LOC100527653, 7,8-dihydroneopterin aldolase in Glycine max

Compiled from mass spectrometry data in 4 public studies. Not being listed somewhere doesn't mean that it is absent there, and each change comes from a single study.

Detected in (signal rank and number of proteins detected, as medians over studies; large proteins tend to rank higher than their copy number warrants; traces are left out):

• leaf — #2300 of 7200 (1 study)
• seed — #2400 of 3500 (1 study)
• root — #3000 of 5500 (1 study)
• alternative protein food — #2900 of 4300 (1 study)